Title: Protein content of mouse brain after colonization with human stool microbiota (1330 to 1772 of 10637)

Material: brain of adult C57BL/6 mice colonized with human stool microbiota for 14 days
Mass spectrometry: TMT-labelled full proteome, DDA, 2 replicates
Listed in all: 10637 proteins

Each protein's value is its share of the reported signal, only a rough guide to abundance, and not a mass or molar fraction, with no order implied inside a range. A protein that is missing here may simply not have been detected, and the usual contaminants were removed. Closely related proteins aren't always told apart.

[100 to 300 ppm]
gene	accession	name
Abcb8	Q9CXJ4	Mitochondrial potassium channel ATP-binding subunit
Abce1	P61222	ATP-binding cassette sub-family E member 1
Abcf1	Q6P542	ATP-binding cassette sub-family F member 1
Abhd16a	Q9Z1Q2	Phosphatidylserine lipase ABHD16A
Ablim2	Q8BL65	Actin-binding LIM protein 2
Acad8	Q9D7B6	Isobutyryl-CoA dehydrogenase, mitochondrial
Acap2	Q6ZQK5	Arf-GAP with coiled-coil, ANK repeat and PH domain-containing protein 2
Acot1	O55137	Acyl-coenzyme A thioesterase 1
Acot11	Q8VHQ9	Acyl-coenzyme A thioesterase 11
Acot9	Q9R0X4	Acyl-coenzyme A thioesterase 9, mitochondrial
Acp1	Q9D358	Low molecular weight phosphotyrosine protein phosphatase
Actr1a	P61164	Alpha-centractin
Acy1	Q99JW2	Aminoacylase-1
Adam23	Q9R1V7	Disintegrin and metalloproteinase domain-containing protein 23
Adgrb1	Q3UHD1	Adhesion G protein-coupled receptor B1
Ado	Q6PDY2	2-aminoethanethiol dioxygenase
Ak4	Q9WUR9	Adenylate kinase 4, mitochondrial
Ankfy1	Q810B6	Rabankyrin-5
Api5	O35841	Apoptosis inhibitor 5
Apoa4	P06728	Apolipoprotein A-IV
Appl1	Q8K3H0	DCC-interacting protein 13-alpha
Arfgef1	G3X9K3	Brefeldin A-inhibited guanine nucleotide-exchange protein 1
Arpc5	Q9CPW4	Actin-related protein 2/3 complex subunit 5
Arrb1	Q8BWG8	Beta-arrestin-1
Aspdh	Q9DCQ2	Aspartate dehydrogenase domain-containing protein
Astn1	Q61137	Astrotactin-1
Atp1b3	P97370	Sodium/potassium-transporting ATPase subunit beta-3
Atp5pf	P97450	ATP synthase peripheral stalk subunit F6, mitochondrial
Atxn2	O70305	Ataxin-2
Atxn2l	Q7TQH0	Ataxin-2-like protein
Bcat1	P24288	Branched-chain-amino-acid aminotransferase, cytosolic
Bclaf1	Q8K019	Bcl-2-associated transcription factor 1
Bcr	Q6PAJ1	Breakpoint cluster region protein
Birc6	O88738	Dual E2 ubiquitin-conjugating enzyme/E3 ubiquitin-protein ligase BIRC6
Bltp1	A2AAE1	Bridge-like lipid transfer protein family member 1
Blvrb	Q923D2	Flavin reductase (NADPH)
Brsk2	Q69Z98	Serine/threonine-protein kinase BRSK2
Cacna1a	P97445	Voltage-dependent P/Q-type calcium channel subunit alpha-1A
Cacna2d2	Q6PHS9	Voltage-dependent calcium channel subunit alpha-2/delta-2
Cad	B2RQC6	Multifunctional protein CAD
Cadm1	Q8R5M8	Cell adhesion molecule 1
Camsap1	A2AHC3	Calmodulin-regulated spectrin-associated protein 1
Camsap3	Q80VC9	Calmodulin-regulated spectrin-associated protein 3
Caprin1	Q60865	Caprin-1
Cbx3	P23198	Chromobox protein homolog 3
Ccar1	Q8CH18	Cell division cycle and apoptosis regulator protein 1
Ccsap	Q8QZT2	Centriole, cilia and spindle-associated protein
Cdk18	Q04899	Cyclin-dependent kinase 18
Cdkl5	Q3UTQ8	Cyclin-dependent kinase-like 5
Celf2	Q9Z0H4	CUGBP Elav-like family member 2
Cenpv	Q9CXS4	Centromere protein V
Chgb	P16014	Secretogranin-1
Chordc1	Q9D1P4	Cysteine and histidine-rich domain-containing protein 1
Clint1	Q99KN9	Clathrin interactor 1
Clmn	Q8C5W0	Calmin
Cnksr2	Q80YA9	Connector enhancer of kinase suppressor of ras 2
Cntnap2	Q9CPW0	Contactin-associated protein-like 2
Cobll1	Q3UMF0	Cordon-bleu protein-like 1
Cops4	O88544	COP9 signalosome complex subunit 4
Cox7c	P17665	Cytochrome c oxidase subunit 7C, mitochondrial
Cplx2	P84086	Complexin-2
Crk	Q64010	Adapter molecule crk
Csnk2a2	O54833	Casein kinase II subunit alpha'
Cspg5	Q71M36	Chondroitin sulfate proteoglycan 5
Cyb5a	P56395	Cytochrome b5
Cyfip1	Q7TMB8	Cytoplasmic FMR1-interacting protein 1
Cyp46a1	Q9WVK8	Cholesterol 24-hydroxylase
D430041D05Rik	A0A2R8VKG2	RIKEN cDNA D430041D05 gene
Dcps	Q9DAR7	m7GpppX diphosphatase
Dctn3	Q9Z0Y1	Dynactin subunit 3
Ddost	O54734	Dolichyl-diphosphooligosaccharide--protein glycosyltransferase 48 kDa subunit
Ddx17	Q501J6	Probable ATP-dependent RNA helicase DDX17
Ddx19a	Q61655	ATP-dependent RNA helicase DDX19A
Ddx46	Q569Z5	Probable ATP-dependent RNA helicase DDX46
Dgkb	Q6NS52	Diacylglycerol kinase beta
Dhx15	O35286	ATP-dependent RNA helicase DHX15
Dhx30	Q99PU8	ATP-dependent RNA helicase DHX30
Diaph1	O08808	Protein diaphanous homolog 1
Diras2	Q5PR73	GTP-binding protein Di-Ras2
Dnajb2	Q9QYI5	DnaJ homolog subfamily B member 2
Dnajb6	O54946	DnaJ homolog subfamily B member 6
Dnajc11	Q5U458	DnaJ homolog subfamily C member 11
Dnajc7	Q9QYI3	DnaJ homolog subfamily C member 7
Dock4	P59764	Dedicator of cytokinesis protein 4
Dpys	Q9EQF5	Dihydropyrimidinase
Drg2	Q9QXB9	Developmentally-regulated GTP-binding protein 2
Echdc1	Q9D9V3	Ethylmalonyl-CoA decarboxylase
Edf1	Q9JMG1	Endothelial differentiation-related factor 1
Efl1	Q8C0D5	Elongation factor-like GTPase 1
Eif2s2	Q99L45	Eukaryotic translation initiation factor 2 subunit 2
Eif3l	Q8QZY1	Eukaryotic translation initiation factor 3 subunit L
Eif5	P59325	Eukaryotic translation initiation factor 5
Eif5b	Q05D44	Eukaryotic translation initiation factor 5B
Elp1	Q7TT37	Elongator complex protein 1
Emc1	Q8C7X2	ER membrane protein complex subunit 1
Eml1	Q05BC3	Echinoderm microtubule-associated protein-like 1
Epb41	P48193	Protein 4.1
Epn1	Q80VP1	Epsin-1
Erp44	Q9D1Q6	Endoplasmic reticulum resident protein 44
Exoc5	Q3TPX4	Exocyst complex component 5
Fam210a	Q8BGY7	Protein FAM210A
Fbxo41	Q6NS60	F-box only protein 41
Fga	E9PV24	Fibrinogen alpha chain
Fkbp1a	P26883	Peptidyl-prolyl cis-trans isomerase FKBP1A
Fmnl2	A2APV2	Formin-like protein 2
Fry	E9Q8I9	Protein furry homolog
Fxr1	Q61584	RNA-binding protein FXR1
Gabarapl2	P60521	Gamma-aminobutyric acid receptor-associated protein-like 2
Gbe1	Q9D6Y9	1,4-alpha-glucan-branching enzyme
Gcc2	Q8CHG3	GRIP and coiled-coil domain-containing protein 2
Gmfb	Q9CQI3	Glia maturation factor beta
Gnaz	O70443	Guanine nucleotide-binding protein G(z) subunit alpha
Gnl1	P36916	Guanine nucleotide-binding protein-like 1
Golga3	P55937	Golgin subfamily A member 3
Gpt2	Q8BGT5	Alanine aminotransferase 2
Gpx4	O70325	Phospholipid hydroperoxide glutathione peroxidase GPX4
Grpel1	Q99LP6	GrpE protein homolog 1, mitochondrial
Gstk1	Q9DCM2	Glutathione S-transferase kappa 1
Gsto1	O09131	Glutathione S-transferase omega-1
Gtf2i	Q9ESZ8	General transcription factor II-I
Gucy1a2	F8VQK3	guanylate cyclase
Gucy1b1	O54865	Guanylate cyclase soluble subunit beta-1
Hacd3	Q8K2C9	Very-long-chain (3R)-3-hydroxyacyl-CoA dehydratase 3
Hapln1	Q9QUP5	Hyaluronan and proteoglycan link protein 1
Hcn1	O88704	Potassium/sodium hyperpolarization-activated cyclic nucleotide-gated channel 1
Hdgfl2	Q3UMU9	Hepatoma-derived growth factor-related protein 2
Hebp1	Q9R257	Heme-binding protein 1
Hectd1	Q69ZR2	E3 ubiquitin-protein ligase HECTD1
Hmgb2	P30681	High mobility group protein B2
Hmgcl	P38060	Hydroxymethylglutaryl-CoA lyase, mitochondrial
Hmgn5	Q9JL35	High mobility group nucleosome-binding domain-containing protein 5
Hnrnpa1	P49312	Heterogeneous nuclear ribonucleoprotein A1
Hnrnpab	Q99020	Heterogeneous nuclear ribonucleoprotein A/B
Hnrnpll	Q921F4	Heterogeneous nuclear ribonucleoprotein L-like
Homer3	Q99JP6	Homer protein homolog 3
Hpcal1	P62748	Hippocalcin-like protein 1
Hprt1	P00493	Hypoxanthine-guanine phosphoribosyltransferase
Hycc2	Q8C729	Hyccin 2
Ide	Q9JHR7	Insulin-degrading enzyme
Inpp5a	Q7TNC9	Inositol polyphosphate-5-phosphatase A
Inpp5f	Q8CDA1	Phosphatidylinositide phosphatase SAC2
Itpka	Q8R071	Inositol-trisphosphate 3-kinase A
Itsn2	Q9Z0R6	Intersectin-2
Kalrn	A2CG49	Kalirin
Kif13b	A0A286YCV9	Kinesin family member 13B
Kif3a	P28741	Kinesin-like protein KIF3A
Kif3b	Q61771	Kinesin-like protein KIF3B
Klc4	Q9DBS5	Kinesin light chain 4
Kpna3	O35344	Importin subunit alpha-4
Lactb	Q9EP89	Serine beta-lactamase-like protein LACTB, mitochondrial
Lama5	Q61001	Laminin subunit alpha-5
Lamb1	P02469	Laminin subunit beta-1
Lancl2	Q9JJK2	LanC-like protein 2
Larp1	Q6ZQ58	La-related protein 1
Lcmt1	A0A0U1RNF2	Leucine carboxyl methyltransferase 1
Lgi3	Q8K406	Leucine-rich repeat LGI family member 3
Lima1	Q9ERG0	LIM domain and actin-binding protein 1
Limch1	Q3UH68	LIM and calponin homology domains-containing protein 1
Lin7a	Q8JZS0	Protein lin-7 homolog A
Lrrc47	Q505F5	Leucine-rich repeat-containing protein 47
Luzp1	Q8R4U7	Leucine zipper protein 1
Lypla2	Q9WTL7	Acyl-protein thioesterase 2
M6pr	P24668	Cation-dependent mannose-6-phosphate receptor
Magi1	Q6RHR9	Membrane-associated guanylate kinase, WW and PDZ domain-containing protein 1
Map2k4	P47809	Dual specificity mitogen-activated protein kinase kinase 4
Map7	O88735	Ensconsin
Mark3	Q03141	MAP/microtubule affinity-regulating kinase 3
Mccc2	Q3ULD5	Methylcrotonoyl-CoA carboxylase beta chain, mitochondrial
Mfn2	Q80U63	Mitofusin-2
Mgst3	Q9CPU4	Glutathione S-transferase 3, mitochondrial
Micu1	Q8VCX5	Calcium uptake protein 1, mitochondrial
Mlec	Q6ZQI3	Malectin
Mmut	P16332	Methylmalonyl-CoA mutase, mitochondrial
Mon2	Q80TL7	Protein MON2 homolog
Mpc1	P63030	Mitochondrial pyruvate carrier 1
Mprip	P97434	Myosin phosphatase Rho-interacting protein
Mtch1	Q791T5	Mitochondrial carrier homolog 1
Myo1b	P46735	Unconventional myosin-Ib
Myo1c	Q9WTI7	Unconventional myosin-Ic
Nampt	Q99KQ4	Nicotinamide phosphoribosyltransferase
Naxe	Q8K4Z3	NAD(P)H-hydrate epimerase
Nceh1	Q8BLF1	Neutral cholesterol ester hydrolase 1
Nckipsd	Q9ESJ4	NCK-interacting protein with SH3 domain
Ndrg4	Q8BTG7	Protein NDRG4
Ndufa12	Q7TMF3	NADH dehydrogenase [ubiquinone] 1 alpha subcomplex subunit 12
Ndufa3	Q9CQ91	NADH dehydrogenase [ubiquinone] 1 alpha subcomplex subunit 3
Ndufaf2	Q59J78	NADH dehydrogenase [ubiquinone] 1 alpha subcomplex assembly factor 2
Ndufb8	Q9D6J5	NADH dehydrogenase [ubiquinone] 1 beta subcomplex subunit 8, mitochondrial
Ndufs7	Q9DC70	NADH dehydrogenase [ubiquinone] iron-sulfur protein 7, mitochondrial
Nedd4	P46935	E3 ubiquitin-protein ligase NEDD4
Nid1	P10493	Nidogen-1
Nln	Q91YP2	Neurolysin, mitochondrial
Nmt1	O70310	Glycylpeptide N-tetradecanoyltransferase 1
Nop56	Q9D6Z1	Nucleolar protein 56
Nptxr	Q99J85	Neuronal pentraxin receptor
Nrgn	P60761	Neurogranin
Nrxn3	Q6P9K9	Neurexin-3
Nucb1	Q02819	Nucleobindin-1
Numbl	O08919	Numb-like protein
Nup93	Q8BJ71	Nuclear pore complex protein Nup93
Nwd2	Q6P5U7	NACHT and WD repeat domain-containing protein 2
Ociad1	Q9CRD0	OCIA domain-containing protein 1
Oga	Q9EQQ9	Protein O-GlcNAcase
Olfm1	O88998	Noelin
Osbpl1a	Q91XL9	Oxysterol-binding protein-related protein 1
Paics	Q9DCL9	Bifunctional phosphoribosylaminoimidazole carboxylase/phosphoribosylaminoimidazole succinocarboxamide synthetase
Pccb	Q99MN9	Propionyl-CoA carboxylase beta chain, mitochondrial
Pcsk1n	Q9QXV0	ProSAAS
Pcyt2	Q922E4	Ethanolamine-phosphate cytidylyltransferase
Pdcd5	P56812	Programmed cell death protein 5
Pdia6	Q922R8	Protein disulfide-isomerase A6
Pepd	Q11136	Xaa-Pro dipeptidase
Pfdn2	O70591	Prefoldin subunit 2
Pgm3	Q9CYR6	Phosphoacetylglucosamine mutase
Phactr1	Q2M3X8	Phosphatase and actin regulator 1
Picalm	Q7M6Y3	Phosphatidylinositol-binding clathrin assembly protein
Pin1	Q9QUR7	Peptidyl-prolyl cis-trans isomerase NIMA-interacting 1
Pkp4	Q68FH0	Plakophilin-4
Plaa	P27612	Phospholipase A-2-activating protein
Plpp3	Q99JY8	Phospholipid phosphatase 3
Plppr4	Q7TME0	Phospholipid phosphatase-related protein type 4
Plxnb1	Q8CJH3	Plexin-B1
Pmm1	O35621	Phosphomannomutase 1
Ppfia2	Q8BSS9	Liprin-alpha-2
Ppif	Q99KR7	Peptidyl-prolyl cis-trans isomerase F, mitochondrial
Ppm1e	Q80TL0	Protein phosphatase 1E
Ppm1f	Q8CGA0	Protein phosphatase 1F
Preb	Q9WUQ2	Guanine nucleotide-exchange factor SEC12
Prepl	Q8C167	Prolyl endopeptidase-like
Prmt1	Q9JIF0	Protein arginine N-methyltransferase 1
Prnp	P04925	Major prion protein
Prodh	Q9WU79	Proline dehydrogenase 1, mitochondrial
Prph	P15331	Peripherin
Psap	Q61207	Prosaposin
Psmb6	Q60692	Proteasome subunit beta type-6
Psmb7	P70195	Proteasome subunit beta type-7
Ptges2	Q8BWM0	Prostaglandin E synthase 2
Ptk2	P34152	Focal adhesion kinase 1
Ptms	Q9D0J8	Parathymosin
Rab11fip5	Q8R361	Rab11 family-interacting protein 5
Rab18	P35293	Ras-related protein Rab-18
Ralgapa1	Q6GYP7	Ral GTPase-activating protein subunit alpha-1
Raly	Q64012	RNA-binding protein Raly
Rap1gap	A2ALS5	Rap1 GTPase-activating protein 1
Rasgrf2	P70392	Ras-specific guanine nucleotide-releasing factor 2
Rdh14	Q9ERI6	Retinol dehydrogenase 14
Rnf214	Q8BFU3	RING finger protein 214
Rpl34	Q9D1R9	Large ribosomal subunit protein eL34
Rpl35	Q6ZWV7	Large ribosomal subunit protein uL29
Rpl36a	P83882	Large ribosomal subunit protein eL42
Rpl37	Q9D823	Large ribosomal subunit protein eL37
Rpl9	P51410	Large ribosomal subunit protein uL6
Rplp2	P99027	Large ribosomal subunit protein P2
Rps21	Q9CQR2	Small ribosomal subunit protein eS21
Rps23	P62267	Small ribosomal subunit protein uS12
Rps26	P62855	Small ribosomal subunit protein eS26
Rps6ka1	P18653	Ribosomal protein S6 kinase alpha-1
Rps8	P62242	Small ribosomal subunit protein eS8
Rsu1	Q01730	Ras suppressor protein 1
Ruvbl2	Q9WTM5	RuvB-like 2
S100a13	P97352	Protein S100-A13
Sbds	P70122	Ribosome maturation protein SBDS
Scamp3	O35609	Secretory carrier-associated membrane protein 3
Scamp5	Q9JKD3	Secretory carrier-associated membrane protein 5
Scyl2	Q8CFE4	SCY1-like protein 2
Sec16a	E9QAT4	Protein transport protein Sec16A
Sec23ip	Q6NZC7	SEC23-interacting protein
Sec62	Q8BU14	Translocation protein SEC62
Serpina1e	Q00898	Alpha-1-antitrypsin 1-5
Set	Q9EQU5	Protein SET
Sf3a1	Q8K4Z5	Splicing factor 3A subunit 1
Sfxn1	Q99JR1	Sideroflexin-1
Sh3gl1	Q62419	Endophilin-A2
Sik3	Q6P4S6	Serine/threonine-protein kinase SIK3
Slc1a4	O35874	Neutral amino acid transporter A
Slc25a1	Q8JZU2	Tricarboxylate transport protein, mitochondrial
Slc25a18	Q9DB41	Mitochondrial glutamate carrier 2
Slmap	Q3URD3	Sarcolemmal membrane-associated protein
Sltm	Q8CH25	SAFB-like transcription modulator
Smap2	Q7TN29	Stromal membrane-associated protein 2
Snap47	Q8R570	Synaptosomal-associated protein 47
Sncg	Q9Z0F7	Gamma-synuclein
Snrpd2	P62317	Small nuclear ribonucleoprotein Sm D2
Snta1	Q61234	Alpha-1-syntrophin
Snx2	Q9CWK8	Sorting nexin-2
Snx6	Q6P8X1	Sorting nexin-6
Sorbs1	Q62417	Sorbin and SH3 domain-containing protein 1
Srp68	Q8BMA6	Signal recognition particle subunit SRP68
Strap	Q9Z1Z2	Serine-threonine kinase receptor-associated protein
Stx12	Q9ER00	Syntaxin-12
Sub1	P11031	Activated RNA polymerase II transcriptional coactivator p15
Supt16h	Q920B9	FACT complex subunit SPT16
Supt5h	O55201	Transcription elongation factor SPT5
Syn3	Q8JZP2	Synapsin-3
Syngr3	Q8R191	Synaptogyrin-3
Synrg	Q5SV85	Synergin gamma
Syt7	Q9R0N7	Synaptotagmin-7
Tagln2	Q9WVA4	Transgelin-2
Tanc2	A2A690	Protein TANC2
Tbcb	Q9D1E6	Tubulin-folding cofactor B
Tcerg1	Q8CGF7	Transcription elongation regulator 1
Tcof1	O08784	Treacle protein
Tecpr1	Q80VP0	Tectonin beta-propeller repeat-containing protein 1
Tfam	P40630	Transcription factor A, mitochondrial
Tgm2	P21981	Protein-glutamine gamma-glutamyltransferase 2
Tmod3	Q9JHJ0	Tropomodulin-3
Tmx3	Q8BXZ1	Protein disulfide-isomerase TMX3
Tnik	P83510	Traf2 and NCK-interacting protein kinase
Trappc3	O55013	Trafficking protein particle complex subunit 3
Trappc6b	Q9D289	Trafficking protein particle complex subunit 6B
Trappc8	A0A286YCX6	Trafficking protein particle complex 8
Trim3	Q9R1R2	Tripartite motif-containing protein 3
Trip11	E9Q512	Thyroid hormone receptor interactor 11
Uba3	Q8C878	NEDD8-activating enzyme E1 catalytic subunit
Ube3a	O08759	Ubiquitin-protein ligase E3A
Ubqln2	Q9QZM0	Ubiquilin-2
Ubtf	P25976	Nucleolar transcription factor 1
Ufd1	P70362	Ubiquitin recognition factor in ER-associated degradation protein 1
Usp24	B1AY13	Ubiquitin carboxyl-terminal hydrolase 24
Usp47	Q8BY87	Ubiquitin carboxyl-terminal hydrolase 47
Vps18	Q8R307	Vacuolar protein sorting-associated protein 18 homolog
Vps4a	Q8VEJ9	Vacuolar protein sorting-associated protein 4A
Vta1	Q9CR26	Vacuolar protein sorting-associated protein VTA1 homolog
Wars1	P32921	Tryptophan--tRNA ligase, cytoplasmic
Washc2	Q6PGL7	WASH complex subunit 2
Washc5	Q8C2E7	WASH complex subunit 5
Wbp2	P97765	WW domain-binding protein 2
Wipf2	Q6PEV3	WAS/WASL-interacting protein family member 2
Ykt6	Q9CQW1	Synaptobrevin homolog YKT6
Zc2hc1a	Q8BJH1	Zinc finger C2HC domain-containing protein 1A
Zfr	O88532	Zinc finger RNA-binding protein
Znf638	Q61464	Zinc finger protein 638
Zzef1	Q5SSH7	Zinc finger ZZ-type and EF-hand domain-containing protein 1

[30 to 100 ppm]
gene	protein id	description
Acad10	Q8K370	Acyl-CoA dehydrogenase family member 10
Acox2	Q9QXD1	Peroxisomal acyl-coenzyme A oxidase 2
Agpat3	Q9D517	1-acyl-sn-glycerol-3-phosphate acyltransferase gamma
Ak5	Q920P5	Adenylate kinase isoenzyme 5
Akr1b10	G5E895	Aldo-keto reductase family 1, member B10 (aldose reductase)
Apmap	Q9D7N9	Adipocyte plasma membrane-associated protein
Arpp19	P56212	cAMP-regulated phosphoprotein 19
Arsb	P50429	Arylsulfatase B
Bcap29	Q61334	B-cell receptor-associated protein 29
Bltp3b	A2RSJ4	Bridge-like lipid transfer protein family member 3B
Brk1	Q91VR8	Protein BRICK1
C2cd2l	Q80X80	Phospholipid transfer protein C2CD2L
Camk2g	Q923T9	Calcium/calmodulin-dependent protein kinase type II subunit gamma
Camkk2	Q8C078	Calcium/calmodulin-dependent protein kinase kinase 2
Cdh2	P15116	Cadherin-2
Cdk5	P49615	Cyclin-dependent kinase 5
Chmp2a	Q9DB34	Charged multivesicular body protein 2a
Clstn1	Q9EPL2	Calsyntenin-1
Coro2a	Q8C0P5	Coronin-2A
Cstb	Q62426	Cystatin-B
Cubn	Q9JLB4	Cubilin
Cyp2j5	O54749	Cytochrome P450 2J5
Dcxr	Q91X52	L-xylulose reductase
Ddc	O88533	Aromatic-L-amino-acid decarboxylase
Ddx6	P54823	Probable ATP-dependent RNA helicase DDX6
Dek	Q7TNV0	Protein DEK
Dhrs1	Q99L04	Dehydrogenase/reductase SDR family member 1
Dmxl1	Q6PNC0	DmX-like protein 1
Dnajb1	Q9QYJ3	DnaJ homolog subfamily B member 1
Dock10	Q8BZN6	Dedicator of cytokinesis protein 10
Dsp	E9Q557	Desmoplakin
Eftud2	O08810	116 kDa U5 small nuclear ribonucleoprotein component
Elavl1	P70372	ELAV-like protein 1
Elmo1	Q8BPU7	Engulfment and cell motility protein 1
Eps15	P42567	Epidermal growth factor receptor substrate 15
Exoc3	Q6KAR6	Exocyst complex component 3
Fahd2a	Q3TC72	Oxaloacetate tautomerase Fahd2a, mitochondrial
Fam81a	Q3UXZ6	Protein FAM81A
Fermt2	Q8CIB5	Fermitin family homolog 2
Fis1	Q9CQ92	Mitochondrial fission 1 protein
Fkbp15	Q6P9Q6	FK506-binding protein 15
Fn1	P11276	Fibronectin
Gprc5b	Q923Z0	G-protein coupled receptor family C group 5 member B
Gpt	Q8QZR5	Alanine aminotransferase 1
Gsr	P47791	Glutathione reductase, mitochondrial
Hacl1	Q9QXE0	2-hydroxyacyl-CoA lyase 1
Hcfc1	Q61191	Host cell factor 1
Hdac6	Q9Z2V5	Protein deacetylase HDAC6
Hmox2	O70252	Heme oxygenase 2
Hnrnpul1	Q8VDM6	Heterogeneous nuclear ribonucleoprotein U-like protein 1
Hspa1b	P17879	Heat shock 70 kDa protein 1B
Ilk	O55222	Scaffold protein ILK
Iqgap1	Q9JKF1	Ras GTPase-activating-like protein IQGAP1
Iqsec3	Q3TES0	IQ motif and SEC7 domain-containing protein 3
Kcna1	P16388	Potassium voltage-gated channel subfamily A member 1
Kcnj10	Q9JM63	ATP-sensitive inward rectifier potassium channel 10
Kctd12	Q6WVG3	BTB/POZ domain-containing protein KCTD12
Mark1	Q8VHJ5	Serine/threonine-protein kinase MARK1
Mrtfb	P59759	Myocardin-related transcription factor B
Mtmr2	Q9Z2D1	Phosphatidylinositol-3,5-bisphosphate 3-phosphatase MTMR2
Mybbp1a	Q7TPV4	Myb-binding protein 1A
Nrxn2	E9Q7X7	Neurexin-2
Omg	Q63912	Oligodendrocyte-myelin glycoprotein
Osbp	Q3B7Z2	Oxysterol-binding protein 1
Osbpl6	Q8BXR9	Oxysterol-binding protein-related protein 6
Pabpc4	Q6PHQ9	Polyadenylate-binding protein
Pafah1b3	Q61205	Platelet-activating factor acetylhydrolase IB subunit alpha1
Pak2	Q8CIN4	Serine/threonine-protein kinase PAK 2
Pcbp2	Q61990	Poly(rC)-binding protein 2
Phkb	Q7TSH2	Phosphorylase b kinase regulatory subunit beta
Plcg1	Q62077	1-phosphatidylinositol 4,5-bisphosphate phosphodiesterase gamma-1
Plxnb2	B2RXS4	Plexin-B2
Pmpca	Q9DC61	Mitochondrial-processing peptidase subunit alpha
Polr2a	P08775	DNA-directed RNA polymerase II subunit RPB1
Ppp1ca	P62137	Serine/threonine-protein phosphatase PP1-alpha catalytic subunit
Prex1	Q69ZK0	Phosphatidylinositol 3,4,5-trisphosphate-dependent Rac exchanger 1 protein
Psmb2	Q9R1P3	Proteasome subunit beta type-2
Psmb3	Q9R1P1	Proteasome subunit beta type-3
Ptma	P26350	Prothymosin alpha
Rab1b	Q9D1G1	Ras-related protein Rab-1B
Ralgapb	Q8BQZ4	Ral GTPase-activating protein subunit beta
Rasgrf1	P27671	Ras-specific guanine nucleotide-releasing factor 1
Rpl27a	P14115	Large ribosomal subunit protein uL15
Rpl5	P47962	Large ribosomal subunit protein uL18
Rps24	P62849	Small ribosomal subunit protein eS24
Slc25a10	Q9QZD8	Mitochondrial dicarboxylate carrier
Slc4a8	Q8JZR6	Electroneutral sodium bicarbonate exchanger 1
Slc6a17	Q8BJI1	Sodium-dependent neutral amino acid transporter SLC6A17
Smap	Q9R0P4	Small acidic protein
Smarca5	Q91ZW3	SWI/SNF-related matrix-associated actin-dependent regulator of chromatin subfamily A member 5
Snx1	Q9WV80	Sorting nexin-1
Snx3	O70492	Sorting nexin-3
Snx5	Q9D8U8	Sorting nexin-5
Spart	Q8R1X6	Spartin
Src	P05480	Proto-oncogene tyrosine-protein kinase Src
Srp72	F8VQC1	Signal recognition particle subunit SRP72
Srpk2	O54781	SRSF protein kinase 2
Stxbp3	Q60770	Syntaxin-binding protein 3
Tacc1	Q6Y685	Transforming acidic coiled-coil-containing protein 1
Tardbp	Q921F2	TAR DNA-binding protein 43
Tenm4	Q3UHK6	Teneurin-4
Tmem30a	Q8VEK0	Cell cycle control protein 50A
Tpm4	Q6IRU2	Tropomyosin alpha-4 chain
Trnt1	Q8K1J6	CCA tRNA nucleotidyltransferase 1, mitochondrial
Tsn	Q62348	Translin
Txn2	P97493	Thioredoxin, mitochondrial
Uba6	Q8C7R4	Ubiquitin-like modifier-activating enzyme 6
Usp8	Q80U87	Ubiquitin carboxyl-terminal hydrolase 8
Vps33a	Q9D2N9	Vacuolar protein sorting-associated protein 33A
Vwa5a	Q99KC8	von Willebrand factor A domain-containing protein 5A